## Lipid changes in human RKI1 glioblastoma stem cells surviving 14 days of the anti-microtubule agent CMPD1 (positive mode)

Most glioblastoma stem cells die under prolonged chemotherapy. A small drug-tolerant persister population survives and can resume growth once the drug is removed. The study traced this tolerance to chemotherapy-induced expression of PRDM9, a histone methyltransferase usually regarded as germ-cell specific, which sustains cholesterol synthesis that the persisters rely on. Here RKI1 patient-derived glioblastoma stem cells were kept in the microtubule-disrupting compound CMPD1 for two weeks, and the surviving persisters were compared with untreated parent cells. The targeted panel covered phosphatidylcholines, sphingomyelins, ceramides, diacylglycerols, lysophospholipids and cholesterol.

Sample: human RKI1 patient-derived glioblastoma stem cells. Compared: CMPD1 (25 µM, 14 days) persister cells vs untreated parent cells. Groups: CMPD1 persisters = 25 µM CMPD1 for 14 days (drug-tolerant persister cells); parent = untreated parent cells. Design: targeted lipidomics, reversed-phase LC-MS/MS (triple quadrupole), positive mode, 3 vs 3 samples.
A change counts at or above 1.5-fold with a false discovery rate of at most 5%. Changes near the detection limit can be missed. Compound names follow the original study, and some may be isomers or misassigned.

Of 69 compounds compared, 26 were higher and 13 lower in “CMPD1 persisters” than in “parent”.

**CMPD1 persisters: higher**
metabolite	factor	same_direction_in
SM 18:1;O2/24:0	8.5x	3/3
PC 36:5	7.6x	3/3
LPE 18:2	7.5x	3/3
LPC 18:2	5.6x	3/3
DG 36:5	4.5x	3/3
PC 38:5	4.5x	3/3
PC 38:4	3.8x	3/3
PC 36:3	3.7x	3/3
LPE 20:3	3.7x	3/3
PC 36:2	3.6x	3/3
DG 36:4	3.2x	3/3
LPC 18:0	3.1x	3/3
DG 38:6	3x	3/3
LPC 20:3	2.9x	3/3
SM 18:1;O2/22:0	2.9x	3/3
LPE 22:4	2.8x	3/3
DG 40:6	2.7x	3/3
DG 36:3	2.6x	3/3
DG 34:2	2.4x	3/3
DG 36:2	2.3x	3/3
DG 36:0	2.3x	3/3
PC 36:1	2.2x	3/3
DG 38:4	2.2x	3/3
SM 18:1;O2/20:0	2x	3/3
DG 32:0	1.8x	3/3
DG 36:1	1.8x	3/3

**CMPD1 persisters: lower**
compound	factor	same_direction_in
SM 18:1;O2/18:0	35x	3/3
SM 18:1;O2/16:0	17x	3/3
SM 42:2	17x	3/3
SM 18:1;O2/14:0	13x	3/3
Cer 18:1;O2/18:0	13x	3/3
SM 36:2	12x	3/3
Cer 18:1;O2/16:0	11x	3/3
Cer 18:1;O2/22:1	7.9x	3/3
Cer 18:1;O2/24:1	7.3x	3/3
Cer 18:1;O2/20:0	7.1x	3/3
SM 40:2	5.3x	3/3
Cer 18:1;O2/22:0	4.3x	3/3
Cholesterol	2.5x	3/3

Ceramides are lower in the persisters, and cholesterol is lower as well. Diacylglycerols and several polyunsaturated phosphatidylcholines are higher. Sphingomyelins split by chain: 14:0, 16:0 and 18:0 forms fall steeply while 20:0, 22:0 and 24:0 forms rise. The persisters are the few cells that survive an antimitotic drug, so part of the difference may reflect a change in cell size or state and not only metabolic rewiring. The three replicates per group are independent cultures of one patient-derived line.